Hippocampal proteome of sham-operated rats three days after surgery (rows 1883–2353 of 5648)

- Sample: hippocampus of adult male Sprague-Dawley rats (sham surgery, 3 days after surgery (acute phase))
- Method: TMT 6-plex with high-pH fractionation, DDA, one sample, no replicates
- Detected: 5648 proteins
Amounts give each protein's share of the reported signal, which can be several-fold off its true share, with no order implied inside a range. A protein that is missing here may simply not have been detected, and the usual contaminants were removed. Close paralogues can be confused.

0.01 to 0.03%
symbol	protein
A0A0G2K1I7	
Abcb7	Iron-sulfur clusters transporter ABCB7, mitochondrial
Abce1	ATP binding cassette subfamily E member 1
Acads	Short-chain specific acyl-CoA dehydrogenase, mitochondrial
Acbd6	Acyl-CoA-binding domain-containing protein 6
Acin1	Apoptotic chromatin condensation inducer in the nucleus
Acot11	Acyl-coenzyme A thioesterase 11
Adgrb3	Adhesion G protein-coupled receptor B3
Adgrl3	Adhesion G protein-coupled receptor L3
Adprh	ADP-ribosylhydrolase ARH1
Agfg1	Arf-GAP domain and FG repeat-containing protein 1
Agpat3	1-acylglycerol-3-phosphate O-acyltransferase 3
Aifm3	Apoptosis-inducing factor 3
Aimp2	Aminoacyl tRNA synthase complex-interacting multifunctional protein 2
Ajm1	Apical junction component 1 homolog
Akap6	A-kinase anchor protein 6
Akr1b7	Aldo-keto reductase family 1 member B7
Akt1	RAC-alpha serine/threonine-protein kinase
Ano10	Anoctamin
Anxa1	Annexin A1
Apc	Adenomatous polyposis coli protein
Aplp1	Amyloid beta precursor like protein 1
Apod	Apolipoprotein D
Appl2	DCC-interacting protein 13-beta
Aprt	Adenine phosphoribosyltransferase
Arfgap1	ADP-ribosylation factor GTPase-activating protein 1
Arfgap2	ADP-ribosylation factor GTPase-activating protein 2
Arfip1	Arfaptin-1
Arhgef9	Rho guanine nucleotide exchange factor 9
Arl15	ADP-ribosylation factor-like protein 15
Arpc3	Actin-related protein 2/3 complex subunit 3
Asah1	Acid ceramidase
Asap1	Arf-GAP with SH3 domain, ANK repeat and PH domain-containing protein 1
Asl	Argininosuccinate lyase
Asmtl	Acetylserotonin O-methyltransferase-like
Atad1	Outer mitochondrial transmembrane helix translocase
Atg2b	Autophagy related 2B
Atp1b3	Sodium/potassium-transporting ATPase subunit beta-3
Atp5if1	ATPase inhibitor, mitochondrial
Atp5mg	ATP synthase F(0) complex subunit g, mitochondrial
Atp5mpl	ATP synthase subunit ATP5MPL, mitochondrial
Atp5pf	ATP synthase peripheral stalk subunit F6, mitochondrial
Atp8a2	Phospholipid-transporting ATPase
Babam1	BRISC and BRCA1-A complex member 1
Bag2	BAG family molecular chaperone regulator 2
Bag5	BAG family molecular chaperone regulator 5
Birc6	Baculoviral IAP repeat-containing 6
Borcs5	BLOC-1-related complex subunit 5
Bpnt1	3'(2'),5'-bisphosphate nucleotidase 1
Bsg	Basigin
C19h1orf198	Similar to human chromosome 1 open reading frame 198
C2cd2l	RCG58016
C2cd5	C2 calcium-dependent domain containing 5
Cacna1a	Voltage-dependent P/Q-type calcium channel subunit alpha-1A
Cacna2d2	Voltage-dependent calcium channel subunit alpha-2/delta-2
Cad	Multifunctional protein CAD
Calu	Calumenin
Camk1d	calcium/calmodulin-dependent protein kinase
Capns1	Calpain small subunit 1
Caprin1	Caprin-1
Cbx5	Cbx5 protein
Ccdc127	Coiled-coil domain-containing protein 127
Ccdc22	Coiled-coil domain-containing protein 22
Cdc42ep4	CDC42 effector protein 4
Cdipt	CDP-diacylglycerol--inositol 3-phosphatidyltransferase
Cdkl5	Cyclin-dependent kinase-like 5
Cenpv	Centromere protein V
Chid1	Chitinase domain-containing protein 1
Chmp4b	Charged multivesicular body protein 4B
Chordc1	Cysteine and histidine-rich domain-containing protein 1
Clec2l	C-type lectin domain family 2 member L
Cmpk2	UMP-CMP kinase 2, mitochondrial
Cnbp	CCHC-type zinc finger nucleic acid binding protein
Cnot1	CCR4-NOT transcription complex, subunit 1
Cnr1	Cannabinoid receptor 1
Cnrip1	CB1 cannabinoid receptor-interacting protein 1
Cntfr	Ciliary neurotrophic factor receptor subunit alpha
Comt	Catechol O-methyltransferase
Cox7a2	Cytochrome c oxidase subunit 7A2, mitochondrial
Cp	Ceruloplasmin
cpg2	
Cpne8	Copine-8
Cpt1a	Carnitine O-palmitoyltransferase 1, liver isoform
Cracd	Capping protein inhibiting regulator of actin dynamics
Crip2	Cysteine-rich protein 2
Csnk2a2	Casein kinase II subunit alpha
Csnk2b	Casein kinase II subunit beta
Cyb5r3	NADH-cytochrome b5 reductase 3
Cyp46a1	Cyp46a1 protein
Dagla	Diacylglycerol lipase-alpha
Ddx19b	RNA helicase
Ddx42	ATP-dependent RNA helicase DDX42
Dhcr7	7-dehydrocholesterol reductase
Dhrs7	Dehydrogenase/reductase 7
Dhx30	ATP-dependent RNA helicase DHX30
Dip2a	Disco-interacting protein 2 homolog A
Dnajb1	DnaJ (Hsp40) homolog, subfamily B, member 1 (Predicted), isoform CRA_b
Dock1	
Dpp7	Dipeptidyl peptidase 2
Ech1	Delta(3,5)-Delta(2,4)-dienoyl-CoA isomerase, mitochondrial
Edf1	Endothelial differentiation-related factor 1
Eef1e1	
Efr3a	Protein EFR3 homolog A
Eif2b5	Translation initiation factor eIF2B subunit epsilon
Eif3f	Eukaryotic translation initiation factor 3 subunit F
Eif3i	Eukaryotic translation initiation factor 3 subunit I
Eif4e	Eukaryotic translation initiation factor 4E
Elmo1	Engulfment and cell motility 1
Elmo2	Engulfment and cell motility 2
Emc2	ER membrane protein complex subunit 2
Eml1	Echinoderm microtubule-associated protein-like 1
Eml4	Echinoderm microtubule-associated protein-like 4
Epn1	Epsin-1
Erap1	Endoplasmic reticulum aminopeptidase 1
Fahd2a	Oxaloacetate tautomerase Fahd2a, mitochondrial
Fam107a	Actin-associated protein FAM107A
Fam49a	
Flii	Protein flightless-1 homolog
Frmd8	FERM domain-containing protein 8
Fsd1	Fibronectin type III and SPRY domain-containing protein 1
Fubp3	Far upstream element binding protein 3
Fus	Fus RNA binding protein
Fyn	Tyrosine-protein kinase Fyn
Gaa	Lysosomal alpha-glucosidase
Gas7	Growth arrest-specific protein 7
Gmppb	
Gmpr2	GMP reductase
Gnai3	Guanine nucleotide-binding protein G(i) subunit alpha-3
Gng12	Guanine nucleotide-binding protein subunit gamma
Gpcpd1	Glycerophosphocholine phosphodiesterase GPCPD1
Gpx4	Phospholipid hydroperoxide glutathione peroxidase
Gsto1	Glutathione S-transferase omega-1
Gtf2i	General transcription factor II-I
Guk1	Guanylate kinase
Gys1	Glycogen [starch] synthase, muscle
H1-5	Histone H1.5
Hbb-b1	Beta-glo
Hdgfl2	Hepatoma-derived growth factor-related protein 2
Hdgfl3	Hepatoma-derived growth factor-related protein 3
Hint1	Adenosine 5'-monophosphoramidase HINT1
Hmgcs2	Hydroxymethylglutaryl-CoA synthase, mitochondrial
Hnrnpf	Heterogeneous nuclear ribonucleoprotein F
Hnrnpll	Heterogeneous nuclear ribonucleoprotein L-like
Hook3	
Hpx	Hemopexin
Hsdl1	Inactive hydroxysteroid dehydrogenase-like protein 1
Hspa13	Heat shock 70 kDa protein 13
Htatsf1	17S U2 SnRNP complex component HTATSF1
Il1rap	Interleukin-1 receptor accessory protein
Ildr2	Immunoglobulin-like domain containing receptor 2
Iqgap1	Iqgap1 protein
Isyna1	Inositol-3-phosphate synthase 1
Kank4	KN motif and ankyrin repeat domains 4
Kidins220	Kinase D-interacting substrate of 220 kDa
Kif3b	Kinesin-like protein
Lcmt1	Leucine carboxyl methyltransferase 1
Limd2	LIM domain-containing protein 2
Lin7c	Protein lin-7 homolog C
LOC501282	
LOC681355	
Lrrc59	Leucine-rich repeat-containing protein 59
Lrrtm1	Leucine-rich repeat transmembrane neuronal protein 1
Luc7l	
Lztfl1	Leucine zipper transcription factor-like protein 1
Macrod1	ADP-ribose glycohydrolase MACROD1
Magi2	Membrane-associated guanylate kinase, WW and PDZ domain-containing protein 2
Map3k5	mitogen-activated protein kinase kinase kinase
Map6d1	
Map9	Microtubule-associated protein 9
Mark1	Serine/threonine-protein kinase MARK1
Mast1	Microtubule-associated serine/threonine-protein kinase 1
Mat2b	Methionine adenosyltransferase 2 subunit beta
Mavs	Mitochondrial antiviral-signaling protein
Mcat	Malonyl-CoA-acyl carrier protein transacylase
Mcee	Methylmalonyl CoA epimerase
Mia2	MIA SH3 domain ER export factor 2
Mia3	MIA SH3 domain ER export factor 3
Micu1	Calcium uptake protein 1, mitochondrial
Micu3	Calcium uptake protein 3, mitochondrial
Mms19	MMS19 nucleotide excision repair protein
Mogs	Mannosyl-oligosaccharide glucosidase
Mpst	3-mercaptopyruvate sulfurtransferase
Mri1	Methylthioribose-1-phosphate isomerase
Mrps27	Small ribosomal subunit protein mS27
Mt-nd1	NADH-ubiquinone oxidoreductase chain 1
Mta1	Metastasis-associated protein MTA1
Mtarc2	Mitochondrial amidoxime reducing component 2
Mtx1	Metaxin-1
Mtx3	
Mvp	Major vault protein
Mycbp2	
Nae1	NEDD8-activating enzyme E1 regulatory subunit
Nampt	Nicotinamide phosphoribosyltransferase
Nav1	Neuron navigator 1
Naxe	NAD(P)H-hydrate epimerase
Nbas	NBAS subunit of NRZ tethering complex
Ndel1	Nuclear distribution protein nudE-like 1
Ndrg3	Protein NDRG3
Ndufb1	NADH dehydrogenase [ubiquinone] 1 beta subcomplex subunit 1
Ndufb7	NADH dehydrogenase [ubiquinone] 1 beta subcomplex subunit 7
Nell2	Protein kinase C-binding protein NELL2
Ngef	Ephexin-1
Nid1	Nidogen 1
Nisch	Nischarin
Nit2	Omega-amidase NIT2
Nkiras1	NFKB inhibitor interacting Ras-like 1
Nlrx1	NLR family member X1
Nme3	Nucleoside diphosphate kinase
Nmt1	Glycylpeptide N-tetradecanoyltransferase 1
Nmt2	Glycylpeptide N-tetradecanoyltransferase
Nolc1	Nucleolar and coiled-body phosphoprotein 1
Nomo1	Nodal modulator 1
Nqo1	NAD(P)H dehydrogenase [quinone] 1
Nrp2	Neuropilin-2
Ntm	Neurotrimin
Nudt5	ADP-sugar pyrophosphatase
Nup205	Nucleoporin 205
Oplah	5-oxoprolinase
Osbp2	Oxysterol-binding protein
P33monox	Putative monooxygenase p33MONOX
Padi2	Protein-arginine deiminase type-2
Pafah1b3	Platelet-activating factor acetylhydrolase IB subunit alpha1
Paics	Bifunctional phosphoribosylaminoimidazole carboxylase/phosphoribosylaminoimidazole succinocarboxamide synthetase
Pak1	Serine/threonine-protein kinase PAK 1
Pak2	Serine/threonine-protein kinase PAK 2
Pank4	4'-phosphopantetheine phosphatase
Pbdc1	Polysaccharide biosynthesis domain containing 1
Pbxip1	Pre-B-cell leukemia transcription factor-interacting protein 1
Pccb	Propionyl-CoA carboxylase beta chain, mitochondrial
Pdlim4	PDZ and LIM domain protein 4
Pfdn2	Prefoldin subunit 2
Pfdn6	Prefoldin subunit 6
Pgls	6-phosphogluconolactonase
Phactr1	Phosphatase and actin regulator 1
Phldb1	Pleckstrin homology-like domain family B member 1
Pigs	GPI-anchor transamidase component PIGS
Pkn1	Serine/threonine-protein kinase N1
Plcg1	1-phosphatidylinositol 4,5-bisphosphate phosphodiesterase gamma-1
Plcl2	Phosphoinositide phospholipase C
Plxnc1	Plexin-C1
Pnpla8	Calcium-independent phospholipase A2-gamma
Ppfia4	Liprin-alpha-4
Ppm1b	Protein phosphatase 1B
Ppm1g	Protein phosphatase 1G
Ppp1cc	Serine/threonine-protein phosphatase PP1-gamma catalytic subunit
Prkaa1	5'-AMP-activated protein kinase catalytic subunit alpha-1
Prkaa2	5'-AMP-activated protein kinase catalytic subunit alpha-2
Prkag2	Protein kinase AMP-activated non-catalytic subunit gamma 2
Prkar2b	cAMP-dependent protein kinase type II-beta regulatory subunit
Prph	Peripherin
Prrt1	Proline-rich transmembrane protein 1
Psd3	
Psmb1	Proteasome subunit beta type-1
Psmd5	26S proteasome non-ATPase regulatory subunit 5
Psmd8	26S proteasome non-ATPase regulatory subunit 8
Psme1	Proteasome activator complex subunit 1
Ptpn1	Tyrosine-protein phosphatase non-receptor type 1
Ptprn	Receptor-type tyrosine-protein phosphatase-like N
Rab11fip2	Rab11 family-interacting protein 2
Rab21	Ras-related protein Rab-21
Ranbp1	RAN binding protein 1
Rb1cc1	RB1-inducible coiled-coil protein 1
Rcn1	Reticulocalbin-1
Reps1	RALBP1 associated Eps domain containing 1
Retsat	All-trans-retinol 13,14-reductase
Rftn2	Raftlin family member 2
Rin1	Ras and Rab interactor 1
Ripor1	Rho family-interacting cell polarization regulator 1
Rnf141	RING finger protein 141
Robo2	Roundabout guidance receptor 2
Rpl14	Large ribosomal subunit protein eL14
Rpl17	Large ribosomal subunit protein uL22
Rpl19	Large ribosomal subunit protein eL19
Rpl27	Large ribosomal subunit protein eL27
Rpl36	Large ribosomal subunit protein eL36
Rps14	Small ribosomal subunit protein uS11
Rps20	Small ribosomal subunit protein uS10
Rps26	Small ribosomal subunit protein eS26
Rps6ka2	Ribosomal protein S6 kinase
Rps6ka5	non-specific serine/threonine protein kinase
Rptor	Regulatory associated protein of MTOR, complex 1
Rtcb	RNA-splicing ligase RtcB homolog
Rtn4rl2	Reticulon-4 receptor-like 2
Sap18	Histone deacetylase complex subunit SAP18
Sccpdh	Saccharopine dehydrogenase-like oxidoreductase
Sco1	Sco1 protein
Sec11c	Signal peptidase complex catalytic subunit SEC11C
Sec23a	Protein transport protein SEC23
Sec63	Translocation protein SEC63 homolog
Sel1l	Protein sel-1 homolog 1
Serpine2	Glia-derived nexin
Sf3b1	Splicing factor 3B subunit 1
Shisa7	Shisa family member 7
Shmt2	Serine hydroxymethyltransferase
Shoc2	Leucine-rich repeat protein SHOC-2
Skic2	Superkiller complex protein 2
Slc12a6	Solute carrier family 12, member 6
Slc25a10	Mitochondrial dicarboxylate carrier
Slc44a2	Choline transporter-like protein 2
Slc6a9	Sodium- and chloride-dependent glycine transporter 1
Smarca4	SWI/SNF-related matrix-associated actin-dependent regulator of chromatin subfamily A member 4
Smarce1	SWI/SNF-related matrix-associated actin-dependent regulator of chromatin subfamily E member 1
Smc3	Structural maintenance of chromosomes protein 3
Smcr8	SMCR8-C9orf72 complex subunit
Smpd3	Sphingomyelin phosphodiesterase 3
Snrpb/Snrpn	Small nuclear ribonucleoprotein-associated protein B
Snu13	NHP2-like protein 1
Sos1	SOS Ras/Rac guanine nucleotide exchange factor 1
Srm	Spermidine synthase
Stat1	Signal transducer and activator of transcription
Stmn3	Stathmin-3
Stt3b	Dolichyl-diphosphooligosaccharide--protein glycosyltransferase subunit STT3B
Stx6	Syntaxin-6
Sypl1	
Tars3	threonine--tRNA ligase
Tbc1d13	TBC1 domain family member 13
Tbc1d15	TBC1 domain family, member 15
Tbc1d17	
Tbc1d9b	TBC1 domain family member 9B
Tbcel	Tubulin-specific chaperone cofactor E-like protein
Tcea1	Transcription elongation factor A protein 1
Tdrkh	Tudor and KH domain containing
Tecpr1	Tectonin beta-propeller repeat-containing protein 1
Tecpr2	Tectonin beta-propeller repeat containing 2
Tes	Testin
Thumpd1	THUMP domain-containing protein 1
Tm9sf4	Transmembrane 9 superfamily member 4
Tmcc2	Transmembrane and coiled-coil domain family 2
Tmx4	Thioredoxin-related transmembrane protein 4
Tpm2	Tropomyosin beta chain
Trappc12	Trafficking protein particle complex subunit 12
Trappc3	Trafficking protein particle complex subunit 3
Trappc4	Trafficking protein particle complex subunit 4
Tsn	Translin
Ttc19	Tetratricopeptide repeat protein 19, mitochondrial
Ttll12	Tubulin tyrosine ligase like 12
Ttyh3	Protein tweety homolog
Ube2m	
Ube2q1	E2 ubiquitin-conjugating enzyme
Ube2z	Ubiquitin-conjugating enzyme E2 Z
Ube4b	Ubiquitin conjugation factor E4
Ubr1	E3 ubiquitin-protein ligase
Ubxn1	UBX domain-containing protein 1
Usp10	Ubiquitin carboxyl-terminal hydrolase 10
Usp31	ubiquitinyl hydrolase 1
Vamp3	Vesicle-associated membrane protein 3
Vcam1	Vascular cell adhesion protein 1
Vps35l	VPS35 endosomal protein-sorting factor-like
Vps4b	vesicle-fusing ATPase
Wdr13	WD repeat domain 13

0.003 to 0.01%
symbol	protein_name
Aarsd1	Alanyl-tRNA editing protein Aarsd1
Abca2	ATP-binding cassette sub-family A member 2
Ace	Angiotensin-converting enzyme
Acot2	Acyl-coenzyme A thioesterase 2, mitochondrial
Acsl4	Long-chain-fatty-acid--CoA ligase 4
Adam10	Disintegrin and metalloproteinase domain-containing protein 10
Adar	Double-stranded RNA-specific adenosine deaminase
Ak4	Adenylate kinase 4, mitochondrial
Aldh4a1	Delta-1-pyrroline-5-carboxylate dehydrogenase, mitochondrial
Ap3s2	Adaptor related protein complex 3 subunit sigma 2
Apba1	Amyloid-beta A4 precursor protein-binding family A member 1
Apool	MICOS complex subunit
Arl2	ADP-ribosylation factor-like protein 2
Ascl3	TMEM9 domain family, member B
B1WC88	UPF0729 protein C18orf32 homolog
Bclaf1	BCL2-associated transcription factor 1, isoform CRA_a
Ccdc47	PAT complex subunit CCDC47
Ccdc50	Coiled-coil domain-containing protein 50
Ccdc91	Coiled-coil domain-containing protein 91
Ccsap	
Cd200	Cd200 molecule
Cert1	Ceramide transfer protein
Chm	Rab proteins geranylgeranyltransferase component A 1
Ciao3	Cytosolic iron-sulfur assembly component 3
Clstn3	Calsyntenin-3
Cpq	Carboxypeptidase Q
Cst3	Cystatin-C
Ctps1	CTP synthase
D2hgdh	D-2-hydroxyglutarate dehydrogenase, mitochondrial
Dcc	Netrin receptor DCC
Dnajb11	DnaJ homolog subfamily B member 11
Dock7	Dedicator of cytokinesis 7
Dynll1	Dynein light chain 1, cytoplasmic
Ecpas	Ecm29 proteasome adaptor and scaffold
Edc4	Enhancer of mRNA-decapping protein 4
Eif3h	Eukaryotic translation initiation factor 3 subunit H
Emc8	ER membrane protein complex subunit 8
Entpd2	Ectonucleoside triphosphate diphosphohydrolase 2
Etl4	Enhancer trap locus 4
Fahd1	Oxaloacetate tautomerase FAHD1, mitochondrial
Fam114a2	Family with sequence similarity 114, member A2
Fbxo2	Neural F box protein NFB42
Fgb	Fibrinogen beta chain
Gdpd1	Lysophospholipase D GDPD1
Gmpr	GMP reductase 1
Gnb4	Guanine nucleotide-binding protein subunit beta-4
Gng7	Guanine nucleotide-binding protein G(I)/G(S)/G(O) subunit gamma-7
Grm3	Metabotropic glutamate receptor 3
Hapln2	Hyaluronan and proteoglycan link protein 2
Hpcal1	Hippocalcin-like protein 1
Impdh2	Inosine-5'-monophosphate dehydrogenase 2
Itsn2	Intersectin 2
Jakmip2	Janus kinase and microtubule interacting protein 2
Kazn	Kazrin
Kifbp	KIF-binding protein
Kpna3	Importin subunit alpha
Lnpep	Leucyl-cystinyl aminopeptidase
LOC682489	
Map7	Microtubule-associated protein 7
Mertk	Tyrosine-protein kinase Mer
Mff	Mitochondrial fission factor
Mvd	Diphosphomevalonate decarboxylase
Myadm	Myeloid-associated differentiation marker
Ncln	BOS complex subunit NCLN
Necab1	N-terminal EF-hand calcium-binding protein 1
Nedd8	Ubiquitin-like protein NEDD8
Nop56	Nucleolar protein 56
Nova2	NOVA alternative splicing regulator 2
Nt5c2	Cytosolic purine 5'-nucleotidase
Olfm1	Noelin
Pcdh9	Protocadherin 9
Pde1b	Dual specificity calcium/calmodulin-dependent 3',5'-cyclic nucleotide phosphodiesterase 1B
Pde4b	3',5'-cyclic-AMP phosphodiesterase 4B
Pdk2	[Pyruvate dehydrogenase (acetyl-transferring)] kinase isozyme 2, mitochondrial
Pja2	E3 ubiquitin-protein ligase Praja-2
Pmpcb	Mitochondrial-processing peptidase subunit beta
Ptrhd1	peptidyl-tRNA hydrolase
Pym1	PYM homolog 1, exon junction complex associated factor
Rab12	Ras-related protein Rab-12
Rab3gap1	Rab3 GTPase-activating protein catalytic subunit
Rabep2	Rab GTPase-binding effector protein 2
Raly	RCG37353, isoform CRA_b
Ranbp3	Ran-binding protein 3
Rasa1	Ras GTPase-activating protein 1
Rbm39	RNA-binding protein 39
Rbsn	Rabenosyn, RAB effector
Rlbp1	Retinaldehyde-binding protein 1
Rnf214	Ring finger protein 214
Rpl36a	Large ribosomal subunit protein eL42
Rplp0	Large ribosomal subunit protein uL10
S100a13	
Scpep1	Retinoid-inducible serine carboxypeptidase
Septin2	Septin-2
Sf1	Splicing factor 1
Sgpl1	Sphingosine-1-phosphate lyase 1
Slc2a3	Solute carrier family 2, facilitated glucose transporter member 3
Slc7a14	Solute carrier family 7, member 14
Slc7a5	Large neutral amino acids transporter small subunit 1
Snrpa1	Small nuclear ribonucleoprotein polypeptide A'
Spart	Spartin
Spire1	Spire-type actin nucleation factor 1
Stmn2	Stathmin-2
Stx8	Syntaxin-8
Syt2	Synaptotagmin-2
Tacc1	Transforming, acidic coiled-coil containing protein 1
Tanc1	Protein TANC1
Tbrg4	FAST kinase domain-containing protein 4
Timm8a	Mitochondrial import inner membrane translocase subunit Tim8 A
Tmem63b	Transmembrane protein 63B
Tomm20	Mitochondrial import receptor subunit TOM20 homolog
Tpd52	Prostate leucine zipper variant 2
Ube2d2	Ubiquitin-conjugating enzyme E2 D2
Ubfd1	Ubiquitin domain-containing protein UBFD1
Ubl5	Ubiquitin-like protein 5
Ubqln1	Ubiquilin-1
Vac14	Protein VAC14 homolog
Vps36	Vacuolar protein-sorting-associated protein 36
Wasf3	Wiskott-Aldrich syndrome protein family member
Wdr26	WD repeat-containing protein 26
Zer1	Protein zer-1 homolog
Zfr	Zinc finger RNA-binding protein